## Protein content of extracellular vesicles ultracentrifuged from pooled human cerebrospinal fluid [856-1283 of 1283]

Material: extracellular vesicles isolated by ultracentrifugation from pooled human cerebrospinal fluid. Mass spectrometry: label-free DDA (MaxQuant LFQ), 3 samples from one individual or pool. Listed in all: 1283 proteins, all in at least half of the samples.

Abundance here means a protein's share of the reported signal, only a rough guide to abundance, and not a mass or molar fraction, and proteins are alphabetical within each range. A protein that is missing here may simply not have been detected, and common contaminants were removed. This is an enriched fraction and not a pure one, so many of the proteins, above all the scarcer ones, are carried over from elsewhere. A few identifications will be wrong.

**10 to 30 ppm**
- Disintegrin and metalloproteinase domain-containing protein 11 (ADAM11)
- Coagulation factor XI (F11)
- Immunoglobulin kappa variable 1-39 (IGKV1-39)
- Protein Wnt-6 (WNT6)

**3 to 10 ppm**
- Retinal-specific phospholipid-transporting ATPase ABCA4 (ABCA4)
- Angiotensin-converting enzyme (ACE)
- Adenosine deaminase 2 (ADA2)
- Apoptosis-inducing factor 3 (AIFM3)
- Aldo-keto reductase family 1 member B1 (AKR1B1)
- Delta-aminolevulinic acid dehydratase (ALAD)
- Retinal dehydrogenase 2 (ALDH1A2)
- Angiopoietin-related protein 1 (ANGPTL1)
- Angiopoietin-related protein 4 (ANGPTL4)
- Aminopeptidase N (ANPEP)
- Anthrax toxin receptor 1 (ANTXR1)
- AP-2 complex subunit alpha-1 (AP2A1)
- Adipocyte plasma membrane-associated protein (APMAP)
- ADP-ribosylation factor-like protein 13B (ARL13B)
- ADP-ribosylation factor-like protein 3 (ARL3)
- Armadillo-like helical domain-containing protein 4 (ARMH4)
- Arylsulfatase A (ARSA)
- Asporin (ASPN)
- Astrotactin-1 (ASTN1)
- UDP-GlcNAc:betaGal beta-1,3-N-acetylglucosaminyltransferase 8 (B3GNT8)
- N-acetyl-beta-glucosaminyl-glycoprotein 4-beta-N-acetylgalactosaminyltransferase 1 (B4GALNT4)
- Beta-1,4-galactosyltransferase 2 (B4GALT2)
- Basal cell adhesion molecule (BCAM)
- ADP-ribosyl cyclase/cyclic ADP-ribose hydrolase 2 (BST1)
- Complement C1q-like protein 3 (C1QL3)
- Complement C1q tumor necrosis factor-related protein 5 (C1QTNF5)
- UPF0669 protein C6orf120 (C6orf120)
- Carbonic anhydrase 1 (CA1)
- Carbonic anhydrase 12 (CA12)
- Carbonic anhydrase 14 (CA14)
- Voltage-dependent calcium channel subunit alpha-2/delta-3 (CACNA2D3)
- Calbindin (CALB1)
- Cullin-associated NEDD8-dissociated protein 1 (CAND1)
- Adenylyl cyclase-associated protein 1 (CAP1)
- F-actin-capping protein subunit beta (CAPZB)
- Platelet glycoprotein 4 (CD36)
- Leukocyte antigen CD37 (CD37)
- Cadherin-15 (CDH15)
- Cadherin-4 (CDH4)
- Cadherin-5 (CDH5)
- Cyclin-dependent kinase 17 (CDK17/CDK4/CDK5/…)
- Complement factor H-related protein 5 (CFHR5)
- Chitinase-3-like protein 2 (CHI3L2)
- Carbohydrate sulfotransferase 11 (CHST11)
- Chloride intracellular channel protein 1 (CLIC1)
- Chloride intracellular channel protein 4 (CLIC4)
- Clathrin heavy chain 1 (CLTC)
- Collectrin (CLTRN)
- Clusterin-like protein 1 (CLUL1)
- 2',3'-cyclic-nucleotide 3'-phosphodiesterase (CNP)
- Contactin-3 (CNTN3)
- Collagen alpha-1(XI) chain (COL11A1)
- Coronin-1A (CORO1A)
- Coactosin-like protein (COTL1)
- Copine-2 (CPNE2)
- Cytokine receptor-like factor 1 (CRLF1)
- Alpha-crystallin B chain (CRYAB)
- Ketimine reductase mu-crystallin (CRYM)
- CUB and sushi domain-containing protein 2 (CSMD2)
- Cystatin-B (CSTB)
- Collagen triple helix repeat-containing protein 1 (CTHRC1)
- Plasma membrane ascorbate-dependent reductase CYBRD1 (CYBRD1)
- Cytoplasmic FMR1-interacting protein 1 (CYFIP1/CYFIP2)
- CYFIP-related Rac1 interactor B (CYRIB)
- Acyl-CoA-binding protein (DBI)
- Epithelial discoidin domain-containing receptor 1 (DDR1)
- Integral membrane protein DGCR2/IDD (DGCR2)
- Desert hedgehog protein (DHH)
- Divergent protein kinase domain 1C (DIPK1C)
- Desmocollin-2 (DSC2)
- Desmoglein-2 (DSG2)
- Dynein light chain 2, cytoplasmic (DYNLL2)
- Interleukin-27 subunit beta (EBI3)
- Elongation factor 2 (EEF2)
- EF-hand calcium-binding domain-containing protein 14 (EFCAB14)
- Epidermal growth factor receptor (EGFR)
- EMILIN-3 (EMILIN3)
- Ectonucleotide pyrophosphatase/phosphodiesterase family member 5 (ENPP5)
- Ectonucleoside triphosphate diphosphohydrolase 6 (ENTPD6)
- Band 4.1-like protein 2 (EPB41L2)
- Mammalian ependymin-related protein 1 (EPDR1)
- Ephrin type-A receptor 7 (EPHA7)
- Endoplasmic reticulum aminopeptidase 1 (ERAP1)
- Exostosin-1 (EXT1)
- Exostosin-2 (EXT2)
- Coagulation factor XIII B chain (F13B)
- Protein FAM171A1 (FAM171A1)
- Pseudokinase FAM20A (FAM20A)
- Glycosaminoglycan xylosylkinase (FAM20B)
- High affinity immunoglobulin gamma Fc receptor I (FCGR1A/FCGR1BP)
- Low affinity immunoglobulin gamma Fc region receptor II-a (FCGR2A)
- Fibroblast growth factor receptor 2 (FGFR2)
- Fibroblast growth factor receptor 3 (FGFR3)
- Four and a half LIM domains protein 1 (FHL1)
- Peptidyl-prolyl cis-trans isomerase FKBP1A (FKBP1A)
- Ribitol 5-phosphate transferase FKRP (FKRP)
- Fascin (FSCN1)
- N-acetylgalactosamine-6-sulfatase (GALNS)
- Polypeptide N-acetylgalactosaminyltransferase 10 (GALNT10)
- Polypeptide N-acetylgalactosaminyltransferase 16 (GALNT16)
- Neuromodulin (GAP43)
- Rab GDP dissociation inhibitor beta (GDI2)
- Glutathione hydrolase 5 proenzyme (GGT5)
- Gap junction alpha-1 protein (GJA1)
- Alpha-galactosidase A (GLA)
- Beta-galactosidase (GLB1)
- Golgi-associated plant pathogenesis-related protein 1 (GLIPR2)
- Lactoylglutathione lyase (GLO1)
- Glutamine synthetase (GLUL)
- Guanine nucleotide-binding protein subunit alpha-11 (GNA11/GNA14)
- Guanine nucleotide-binding protein subunit alpha-13 (GNA13)
- Guanine nucleotide-binding protein G(i) subunit alpha-3 (GNAI3)
- Guanine nucleotide-binding protein G(I)/G(S)/G(O) subunit gamma-12 (GNG12)
- Guanine nucleotide-binding protein G(I)/G(S)/G(O) subunit gamma-2 (GNG2)
- Guanine nucleotide-binding protein G(I)/G(S)/G(O) subunit gamma-5 (GNG5)
- N-acetylglucosamine-6-sulfatase (GNS)
- Glypican-4 (GPC4)
- Neuronal membrane glycoprotein M6-b (GPM6B)
- G-protein coupled receptor family C group 5 member B (GPRC5B)
- Growth factor receptor-bound protein 2 (GRB2)
- Progranulin (GRN)
- Glutathione S-transferase kappa 1 (GSTK1)
- Glutathione S-transferase Mu 2 (GSTM2)
- Glutathione S-transferase omega-1 (GSTO1)
- Beta-glucuronidase (GUSB)
- Glucoside xylosyltransferase 1 (GXYLT1)
- Hepatocyte growth factor activator serine protease (HGFAC)
- HLA class II histocompatibility antigen, DP alpha 1 chain (HLA-DPA1)
- HLA class II histocompatibility antigen, DRB1 beta chain (HLA-DRB1)
- Heterogeneous nuclear ribonucleoproteins A2/B1 (HNRNPA2B1)
- Heterogeneous nuclear ribonucleoproteins C1/C2 (HNRNPC/HNRNPCL4/HNRNPCL3/…)
- Hypoxanthine-guanine phosphoribosyltransferase (HPRT1)
- GTPase HRas (HRAS/KRAS/NRAS)
- Intercellular adhesion molecule 1 (ICAM1)
- Intraflagellar transport protein 22 homolog (IFT22)
- Intraflagellar transport protein 46 homolog (IFT46)
- Immunoglobulin heavy variable 2-70 (IGHV2-70)
- Immunoglobulin heavy variable 4-39 (IGHV4-39)
- Immunoglobulin superfamily member 21 (IGSF21)
- Inositol monophosphatase 1 (IMPA1)
- Inhibin beta B chain (INHBB)
- Ras GTPase-activating-like protein IQGAP1 (IQGAP1)
- Immunoglobulin superfamily containing leucine-rich repeat protein 2 (ISLR2)
- Integrin alpha-V (ITGAV)
- Integrin beta-5 (ITGB5)
- Integral membrane protein 2C (ITM2C)
- Junctional adhesion molecule C (JAM3)
- Mast/stem cell growth factor receptor Kit (KIT)
- Klotho (KL)
- Kallikrein-11 (KLK11)
- Lysosome-associated membrane glycoprotein 1 (LAMP1)
- Cytosol aminopeptidase (LAP3)
- Leucine-rich glioma-inactivated protein 1 (LGI1)
- Leucine-rich repeat and immunoglobulin-like domain-containing nogo receptor-interacting protein 3 (LINGO3)
- Protein ERGIC-53 (LMAN1)
- Lysyl oxidase homolog 1 (LOXL1)
- Low-density lipoprotein receptor-related protein 2 (LRP2)
- Low-density lipoprotein receptor-related protein 4 (LRP4)
- Latent-transforming growth factor beta-binding protein 3 (LTBP3)
- Lymphocyte antigen 75 (LY75)
- Lymphatic vessel endothelial hyaluronic acid receptor 1 (LYVE1)
- Lysozyme C (LYZ)
- Microtubule-actin cross-linking factor 1, isoforms 1/2/3/4/5 (MACF1)
- Mannosyl-oligosaccharide 1,2-alpha-mannosidase IB (MAN1A2)
- Matrilin-3 (MATN3)
- MAM domain-containing glycosylphosphatidylinositol anchor protein 2 (MDGA2)
- Multiple epidermal growth factor-like domains protein 6 (MEGF6)
- Protein MENT (MENT)
- Tyrosine-protein kinase Mer (MERTK)
- Beta-1,3-N-acetylglucosaminyltransferase manic fringe (MFNG)
- Matrix metalloproteinase-14 (MMP14)
- Myelin-oligodendrocyte glycoprotein (MOG)
- Mas-related G-protein coupled receptor member F (MRGPRF)
- Growth/differentiation factor 8 (MSTN)
- Multivesicular body subunit 12B (MVB12B)
- Matrix-remodeling-associated protein 5 (MXRA5)
- Myeloid-associated differentiation marker (MYADM)
- Myosin-9 (MYH9)
- Myosin light polypeptide 6 (MYL6)
- Protein NDRG1 (NDRG1)
- Bifunctional heparan sulfate N-deacetylase/N-sulfotransferase 1 (NDST1)
- Protein kinase C-binding protein NELL1 (NELL1)
- NIF3-like protein 1 (NIF3L1)
- Nucleoside diphosphate kinase 3 (NME3)
- Neurogenic locus notch homolog protein 2 (NOTCH2)
- NT-3 growth factor receptor (NTRK3)
- Nuclear transport factor 2 (NUTF2)
- Neurexophilin-1 (NXPH1)
- Noelin-2 (OLFM2)
- Olfactomedin-like protein 2A (OLFML2A)
- Olfactomedin-like protein 2B (OLFML2B)
- Protein disulfide-isomerase (P4HB)
- Protein PALS1 (PALS1)
- Inactive serine protease PAMR1 (PAMR1)
- Protocadherin-8 (PCDH8)
- Protocadherin-9 (PCDH9)
- Protocadherin gamma-C3 (PCDHGC3)
- Protein disulfide-isomerase A3 (PDIA3)
- Protein disulfide-isomerase A6 (PDIA6)
- Peflin (PEF1)
- 6-phosphogluconate dehydrogenase, decarboxylating (PGD)
- Extracellular tyrosine-protein kinase PKDCC (PKDCC)
- Platelet-activating factor acetylhydrolase (PLA2G7)
- Putative phospholipase B-like 2 (PLBD2)
- Phospholipid scramblase 3 (PLSCR3)
- Podocalyxin-like protein 2 (PODXL2)
- Pro-opiomelanocortin (POMC)
- Peptidyl-prolyl cis-trans isomerase C (PPIC)
- Serine/threonine-protein phosphatase PP1-gamma catalytic subunit (PPP1CC/PPP1CA/PPP1CB)
- Peroxiredoxin-5, mitochondrial (PRDX5)
- Vitamin K-dependent protein Z (PROZ)
- Proline-rich transmembrane protein 3 (PRRT3)
- Proteasome subunit beta type-7 (PSMB7)
- Receptor-type tyrosine-protein phosphatase eta (PTPRJ)
- Receptor-type tyrosine-protein phosphatase kappa (PTPRK)
- Receptor-type tyrosine-protein phosphatase R (PTPRR)
- Poliovirus receptor (PVR)
- Glycogen phosphorylase, brain form (PYGB)
- Glutaminyl-peptide cyclotransferase-like protein (QPCTL)
- Ras-related protein Rab-10 (RAB10)
- Ras-related protein Rab-11B (RAB11B/RAB11A)
- Ras-related protein Rab-14 (RAB14)
- Ras-related protein Rab-1A (RAB1A/RAB1B)
- Ras-related protein Rab-5C (RAB5C)
- Ras-related protein Rab-8A (RAB8A)
- Ras-related protein Ral-B (RALB)
- Ras-related protein Rap-2b (RAP2B)
- Retinol-binding protein 1 (RBP1)
- Rho-related GTP-binding protein RhoG (RHOG)
- Ribonuclease K6 (RNASE6)
- Ribonuclease inhibitor (RNH1)
- Large ribosomal subunit protein eL6 (RPL6)
- Ras-related protein R-Ras (RRAS)
- Ras-related protein R-Ras2 (RRAS2)
- Reticulon-4 receptor-like 2 (RTN4RL2)
- Protein S100-A11 (S100A11)
- Protein S100-A9 (S100A9)
- Somatomedin-B and thrombospondin type-1 domain-containing protein (SBSPON)
- Signal peptide, CUB and EGF-like domain-containing protein 2 (SCUBE2)
- Signal peptide, CUB and EGF-like domain-containing protein 3 (SCUBE3)
- Semaphorin-3F (SEMA3F)
- Semaphorin-4D (SEMA4D)
- Semaphorin-6A (SEMA6A)
- Semaphorin-6D (SEMA6D)
- Secreted frizzled-related protein 2 (SFRP2)
- Secreted frizzled-related protein 5 (SFRP5)
- Sialic acid-binding Ig-like lectin 14 (SIGLEC14/SIGLEC5)
- S-phase kinase-associated protein 1 (SKP1)
- Na(+)/dicarboxylate cotransporter 3 (SLC13A3)
- Monocarboxylate transporter 1 (SLC16A1)
- Monocarboxylate transporter 10 (SLC16A10)
- Excitatory amino acid transporter 1 (SLC1A3)
- High affinity copper uptake protein 1 (SLC31A1)
- Zinc transporter ZIP10 (SLC39A10)
- Choline transporter-like protein 1 (SLC44A1)
- Sodium-dependent multivitamin transporter (SLC5A6)
- Sodium- and chloride-dependent GABA transporter 2 (SLC6A13)
- Cystine/glutamate transporter (SLC7A11)
- SLIT and NTRK-like protein 2 (SLITRK2)
- SLIT and NTRK-like protein 5 (SLITRK5)
- Antileukoproteinase (SLPI)
- Sphingomyelin phosphodiesterase (SMPD1)
- Acid sphingomyelinase-like phosphodiesterase 3b (SMPDL3B)
- Synaptosomal-associated protein 23 (SNAP23)
- Testican-3 (SPOCK3)
- Putative protein FAM10A4 (ST13P4/ST13)
- Alpha-N-acetylgalactosaminide alpha-2,6-sialyltransferase 1 (ST6GALNAC1)
- Alpha-N-acetylgalactosaminide alpha-2,6-sialyltransferase 5 (ST6GALNAC5)
- Stanniocalcin-2 (STC2)
- Teneurin-2 (TENM2)
- Tissue factor pathway inhibitor (TFPI)
- Tissue factor pathway inhibitor 2 (TFPI2)
- Transforming growth factor beta-2 proprotein (TGFB2)
- Trans-Golgi network integral membrane protein 2 (TGOLN2)
- Thrombospondin-1 (THBS1)
- Thrombospondin type-1 domain-containing protein 7A (THSD7A)
- Transketolase (TKT)
- Protein lifeguard 3 (TMBIM1)
- Voltage-gated monoatomic cation channel TMEM109 (TMEM109)
- Transmembrane protein 132B (TMEM132B)
- Tenascin (TNC)
- Tumor necrosis factor receptor superfamily member 11B (TNFRSF11B)
- Torsin-1B (TOR1B)
- Triggering receptor expressed on myeloid cells 2 (TREM2)
- Pro-thyrotropin-releasing hormone (TRH)
- Thyrotropin-releasing hormone-degrading ectoenzyme (TRHDE)
- TLR4 interactor with leucine rich repeats (TRIL)
- Tetraspanin-9 (TSPAN9)
- Tubulin alpha-1A chain (TUBA1A/TUBA3E)
- Twisted gastrulation protein homolog 1 (TWSG1)
- Tyrosine-protein kinase receptor TYRO3 (TYRO3)
- Ubiquitin-conjugating enzyme E2 L3 (UBE2L3)
- Ubiquitin-conjugating enzyme E2 N (UBE2N)
- Ubiquitin carboxyl-terminal hydrolase isozyme L1 (UCHL1)
- Vinculin (VCL)
- Vacuolar protein sorting-associated protein 37B (VPS37B)
- V-set and transmembrane domain-containing protein 2B (VSTM2B)
- von Willebrand factor C domain-containing protein 2-like (VWC2L)
- WD repeat-containing protein 1 (WDR1)
- Synaptobrevin homolog YKT6 (YKT6)
- 14-3-3 protein eta (YWHAH)
- Zinc finger homeobox protein 4 (ZFHX4/ZFHX3/ZFHX2)
- Zona pellucida sperm-binding protein 2 (ZP2)

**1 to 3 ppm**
- Actin-related protein 3 (ACTR3)
- Disintegrin and metalloproteinase domain-containing protein 17 (ADAM17)
- ADAMTS-like protein 4 (ADAMTSL4)
- ADP-dependent glucokinase (ADPGK)
- A-kinase anchor protein 12 (AKAP12)
- Amine oxidase [copper-containing] 3 (AOC3)
- Apolipoprotein C-IV (APOC4)
- ADP-ribosylation factor 6 (ARF6)
- Sodium/potassium-transporting ATPase subunit beta-2 (ATP1B2)
- Plasma membrane calcium-transporting ATPase 2 (ATP2B2)
- UDP-GlcNAc:betaGal beta-1,3-N-acetylglucosaminyltransferase 7 (B3GNT7)
- Flavin reductase (NADPH) (BLVRB)
- Bone morphogenetic protein 6 (BMP6)
- Complement component 1 Q subcomponent-binding protein, mitochondrial (C1QBP)
- Calnexin (CANX)
- Calpain small subunit 1 (CAPNS1)
- Calcyphosin (CAPS)
- F-actin-capping protein subunit alpha-1 (CAPZA1)
- F-actin-capping protein subunit alpha-2 (CAPZA2)
- Membrane cofactor protein (CD46)
- T-cell surface glycoprotein CD8 alpha chain (CD8A)
- Cadherin-6 (CDH6)
- Chondroadherin (CHAD)
- Carbohydrate sulfotransferase 3 (CHST3)
- Creatine kinase U-type, mitochondrial (CKMT1A)
- Carboxypeptidase D (CPD)
- Carboxypeptidase M (CPM)
- Granulocyte-macrophage colony-stimulating factor receptor subunit alpha (CSF2RA)
- DnaJ homolog subfamily C member 5 (DNAJC5)
- Dipeptidyl peptidase 4 (DPP4)
- Cytoplasmic dynein 2 heavy chain 1 (DYNC2H1)
- Ephrin-A5 (EFNA5)
- EH domain-containing protein 2 (EHD2)
- Eukaryotic initiation factor 4A-I (EIF4A1/EIF4A2)
- Ephrin type-A receptor 5 (EPHA5)
- Endoplasmic reticulum resident protein 44 (ERP44)
- Protein eva-1 homolog B (EVA1B)
- Coagulation factor VII (F7)
- Fatty acid-binding protein, heart (FABP3)
- Frizzled-2 (FZD2/FZD7)
- Polypeptide N-acetylgalactosaminyltransferase 17 (GALNT17)
- Growth/differentiation factor 15 (GDF15)
- Glycerophosphoinositol inositolphosphodiesterase GDPD2 (GDPD2)
- Gamma-glutamylcyclotransferase (GGCT)
- Guanine nucleotide-binding protein G(i) subunit alpha-1 (GNAI1)
- Guanine nucleotide-binding protein G(z) subunit alpha (GNAZ)
- Golgi integral membrane protein 4 (GOLIM4)
- Glutathione S-transferase Mu 1 (GSTM1/GSTM4)
- Hexokinase-1 (HK1)
- Heterogeneous nuclear ribonucleoprotein A1 (HNRNPA1/HNRNPA1L2)
- Heterogeneous nuclear ribonucleoprotein U (HNRNPU)
- Heparan sulfate glucosamine 3-O-sulfotransferase 1 (HS3ST1)
- 5-hydroxytryptamine receptor 2C (HTR2C)
- Gamma-interferon-inducible lysosomal thiol reductase (IFI30)
- Intraflagellar transport protein 172 homolog (IFT172)
- Intraflagellar transport protein 52 homolog (IFT52)
- IST1 homolog (IST1)
- Kin of IRRE-like protein 1 (KIRREL1)
- Kallikrein-10 (KLK10)
- Leucine-rich repeat and fibronectin type-III domain-containing protein 2 (LRFN2)
- Leucine-rich repeat neuronal protein 1 (LRRN1)
- Glycoprotein endo-alpha-1,2-mannosidase-like protein (MANEAL)
- Multiple epidermal growth factor-like domains protein 9 (MEGF9)
- Matrix metalloproteinase-15 (MMP15)
- Mesothelin (MSLN)
- Multivesicular body subunit 12A (MVB12A)
- Unconventional myosin-Ic (MYO1C)
- Alpha-soluble NSF attachment protein (NAPA)
- Nicastrin (NCSTN)
- Nectin-2 (NECTIN2)
- Neuroligin-3 (NLGN3)
- Neuromedin-B (NMB)
- BOS complex subunit NOMO2 (NOMO2/NOMO1/NOMO3)
- Nucleobindin-2 (NUCB2)
- Calcium release-activated calcium channel protein 1 (ORAI1)
- Protocadherin gamma-B6 (PCDHGB6/PCDHGB3)
- Procollagen-lysine,2-oxoglutarate 5-dioxygenase 2 (PLOD2)
- Periostin (POSTN)
- Ras-related protein Rab-35 (RAB35)
- Ras-related protein Rap-1A (RAP1A)
- Reticulocalbin-2 (RCN2)
- Regulator of microtubule dynamics protein 3 (RMDN3)
- Roundabout homolog 2 (ROBO2)
- Large ribosomal subunit protein uL1 (RPL10A)
- Large ribosomal subunit protein uL4 (RPL4)
- Small ribosomal subunit protein uS3 (RPS3)
- Small ribosomal subunit protein eS1 (RPS3A)
- Protein S100-A1 (S100A1)
- Retinoid-inducible serine carboxypeptidase (SCPEP1)
- L-selectin (SELL)
- SH3 domain-containing kinase-binding protein 1 (SH3KBP1)
- Protein shisa-4 (SHISA4)
- Solute carrier family 2, facilitated glucose transporter member 12 (SLC2A12)
- Choline transporter-like protein 2 (SLC44A2)
- Sodium- and chloride-dependent transporter XTRP3 (SLC6A20)
- SREBP regulating gene protein (SPRING1)
- Alpha-N-acetylneuraminide alpha-2,8-sialyltransferase (ST8SIA1)
- Stomatin (STOM)
- Syntaxin-binding protein 1 (STXBP1)
- Extracellular sulfatase Sulf-1 (SULF1)
- Transaldolase (TALDO1)
- Teneurin-1 (TENM1)
- Thrombospondin-3 (THBS3)
- Tyrosine-protein kinase receptor Tie-1 (TIE1)
- Transmembrane emp24 domain-containing protein 4 (TMED4)
- Transmembrane protein 132E (TMEM132E)
- Target of Myb1 membrane trafficking protein (TOM1)
- Transient receptor potential cation channel subfamily V member 4 (TRPV4)
- Ubiquitin-like modifier-activating enzyme 1 (UBA1)
- Vesicle-associated membrane protein 2 (VAMP2/VAMP3)
- Transitional endoplasmic reticulum ATPase (VCP)
- Vacuolar protein sorting-associated protein 37C (VPS37C)
- Y-box-binding protein 1 (YBX1/YBX3/YBX2)

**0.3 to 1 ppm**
- Adenylate cyclase type 3 (ADCY3)
- Adenosylhomocysteinase (AHCY)
- Probable cation-transporting ATPase 13A4 (ATP13A4)
- Chondroitin sulfate synthase 2 (CHPF)
- Collagen alpha-1(XXI) chain (COL21A1)
- Prolactin (PRL)
- Small ribosomal subunit protein uS7 (RPS5)
- Small ribosomal subunit protein uS4 (RPS9)